# kup Low affinity potassium transport system protein Kup in Escherichia coli [P63183]

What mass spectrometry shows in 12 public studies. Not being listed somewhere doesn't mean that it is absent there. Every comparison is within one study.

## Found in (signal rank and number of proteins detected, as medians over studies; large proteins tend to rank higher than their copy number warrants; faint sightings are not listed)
* cultured cells [#1500 of 2400 (8 studies, middle half 1300 to 1700)]
* biofilm [#1600 of 2400 (1 study)]

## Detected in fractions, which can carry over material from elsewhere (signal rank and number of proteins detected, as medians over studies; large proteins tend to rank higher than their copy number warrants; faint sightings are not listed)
* cultured cells, membrane vesicles, gradient fraction 4 [#350 of 2000 (1 study)]
* cultured cells, membrane vesicles, gradient fraction 5 [#390 of 2000 (1 study)]
* cultured cells, membrane vesicles, gradient fraction 3 [#370 of 1600 (1 study)]
* cultured cells, membrane vesicles, gradient fraction 6 [#450 of 2000 (1 study)]
* cultured cells, protein aggregates [#500 of 2400 (1 study)]
* cultured cells, membranes [#500 of 2000 (1 study)]
* cultured cells, membrane vesicles, gradient fraction 11 [#550 of 1900 (1 study)]
* cultured cells, membrane vesicles, gradient fraction 7 [#570 of 2000 (1 study)]

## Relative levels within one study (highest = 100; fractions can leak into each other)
* fractions of cultured cells: membrane vesicles, gradient fraction 4 100, membrane vesicles, gradient fraction 3 81, membrane vesicles, gradient fraction 5 81, membrane vesicles, gradient fraction 6 64, down to membrane vesicles 35
* fractions of cultured cells: Tris/SDS-soluble fraction 100, Tris/Triton X-100-soluble fraction 76

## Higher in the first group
* 5x rnpA49 amplification vs rnpA49 parent, both at 40 C — Escherichia coli K-12 MG1655 cultures — 1.5× (n=2)

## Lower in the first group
* norvaline added vs no addition, editing-deficient IleRS with clpB deletion — Escherichia coli K-12 cells — 1.6× (n=4)
* valine added vs no addition, editing-deficient IleRS — Escherichia coli K-12 cells — 1.7× (n=4)
* norvaline added vs no addition, editing-deficient IleRS — Escherichia coli K-12 cells — 1.6× (n=4)

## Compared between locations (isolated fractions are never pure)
* Tris/Triton X-100-soluble fraction vs Tris-soluble fraction — Escherichia coli K-12 MG1655 cells grown in LB to early stationary phase — quantified only in Triton-soluble (n=3)
* Tris/SDS-soluble fraction vs Tris-soluble fraction — Escherichia coli K-12 MG1655 cells grown in LB to early stationary phase — quantified only in SDS-soluble (n=3)